Collagen alpha-1(XIV) chain (Col14a1) in Rattus norvegicus

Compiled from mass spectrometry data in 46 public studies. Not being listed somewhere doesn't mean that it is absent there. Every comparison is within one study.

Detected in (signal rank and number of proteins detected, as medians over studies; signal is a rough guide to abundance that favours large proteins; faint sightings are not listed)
- biotube graft | #9 of 1600 (1 study)
- cochlea | #32 of 2000 (1 study)
- cardiac fibroblasts | #44 of 2800 (1 study)
- skin | #35 of 780 (1 study)
- ovary | #140 of 2400 (1 study)
- skeletal muscle | #180 of 3400 (1 study)
- colon | #150 of 1800 (1 study)
- left atrium | #420 of 5600 (1 study)
- right atrium | #430 of 5700 (1 study)
- astrocytes | #370 of 3700 (1 study)
- cardiomyocyte-neuron co-culture | #370 of 2500 (1 study)
- trigeminal ganglion | #530 of 4800 (1 study)
- heart left ventricle | #500 of 3300 (4 studies, 300 to 1700)
- right ventricle | #660 of 5300 (1 study)
- submandibular gland | #720 of 4700 (1 study)
- left ventricle | #900 of 5400 (1 study)
- cardiomyocytes | #940 of 4200 (2 studies, 500 to 1400)
- prostate | #920 of 3900 (1 study)
- heart | #1300 of 4500 (6 studies, 640 to 2400)
- lung | #1700 of 7600 (2 studies, 1600 to 1800)
- thymus | #1200 of 3800 (1 study)
- testis | #1900 of 4400 (2 studies, 1300 to 2400)
- liver | #1900 of 3700 (7 studies, 470 to 2800)
- primitive heart tube | #2700 of 7100 (1 study)
- bone marrow mesenchymal stromal cells | #2900 of 7300 (1 study)
- heart primordium | #2900 of 7200 (1 study)
- cerebellar white matter | #2400 of 4900 (1 study)
- spinal cord | #3800 of 6700 (2 studies, 3500 to 4000)
- kidney | #4100 of 7300 (3 studies, 3000 to 4600)
- brain | #4100 of 6100 (2 studies, 2500 to 5700)
- neurointermediate lobe of pituitary | #4900 of 7300 (2 studies, 4500 to 5300)

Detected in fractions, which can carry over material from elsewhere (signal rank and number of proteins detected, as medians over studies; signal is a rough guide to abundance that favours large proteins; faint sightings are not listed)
- right ventricle, mitochondria | #360 of 2500 (1 study)

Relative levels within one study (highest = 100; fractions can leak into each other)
- right atrium 100, left atrium 99, right ventricle 61, left ventricle 40
- skeletal muscle 100, lung 6, testis 4, kidney 2

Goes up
- neonatal rat ventricular myocytes in culture; Tbx18 transduction vs GFP transduction: 1.5x (n=5)

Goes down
- colon tissue of rats; TNBS-induced ulcerative colitis vs untreated control: 3.4x (n=3)

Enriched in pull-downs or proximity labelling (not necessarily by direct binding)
- RFP-Trap pull-downs from neonatal rat ventricular myocytes; PDE2A2-mCherry pull-down vs mCherry alone: 2.3x (n=3)
- RFP-Trap pull-downs from neonatal rat ventricular myocytes; PDE3A1-mCherry pull-down vs mCherry alone: 5.8x (n=3)
- RFP-Trap pull-downs from neonatal rat ventricular myocytes; PDE3A2-mCherry pull-down vs mCherry alone: 5.9x (n=3)

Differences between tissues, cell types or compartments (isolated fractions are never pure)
- Rattus norvegicus; cardiac fibroblasts vs cardiomyocytes: 10x higher (n=3)
- femoral bone tissue of rats; defect callus with scaffold vs contralateral bone, diabetic rats, 42 days: 2.6x higher (n=4)
- femoral bone tissue of rats; defect callus with scaffold vs contralateral bone, non-diabetic rats, 21 days: 2.3x higher (n=4)
- femoral bone tissue of rats; defect callus with scaffold vs contralateral bone, diabetic rats, 21 days: 2x higher (n=4)
- heart tissue of rats; left atrium vs left ventricle: 2.5x higher (n=3)
- Rattus norvegicus; lung vs kidney: 2.4x higher (n=4)
- heart tissue of rats; right atrium vs right ventricle: 1.6x higher (n=3)
- Rattus norvegicus; leg muscle vs kidney: 46x higher (n=4)
- Rattus norvegicus; testis vs kidney: 1.6x higher (n=4)